TRAPPC3 Trafficking protein particle complex subunit 3, Gallus gallus

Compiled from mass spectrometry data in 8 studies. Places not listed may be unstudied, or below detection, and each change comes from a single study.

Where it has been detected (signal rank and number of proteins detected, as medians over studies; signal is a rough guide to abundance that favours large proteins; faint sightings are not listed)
• brain	rank 1100 of 6300 (1 study)
• chondrogenic micromass culture	rank 1500 of 5900 (1 study)
• midbrain	rank 1600 of 5800 (1 study)
• DF-1 cells (Gallus gallus with Infectious bursal disease virus)	rank 1500 of 2900 (1 study)
• liver	rank 2200 of 5300 (1 study)
• DT40 cells	rank 2100 of 5100 (2 studies, 1900 to 2400)
• DF-1 cells	rank 1800 of 2800 (1 study)
• bursa of Fabricius (Gallus gallus with Reticuloendotheliosis virus)	rank 3600 of 5600 (1 study)

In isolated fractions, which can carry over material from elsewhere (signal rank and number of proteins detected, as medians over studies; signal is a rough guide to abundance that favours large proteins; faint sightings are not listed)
• DT40 cells, chromatin	rank 1000 of 4200 (1 study)

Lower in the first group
• day 15 vs day 1 of chondrogenic culture — chondrogenic micromass cultures from chicken embryonic limb bud chondroprogenitor cells — 2-fold (n=3)
• day 6 vs day 1 of chondrogenic culture — chondrogenic micromass cultures from chicken embryonic limb bud chondroprogenitor cells — 1.7-fold (n=3)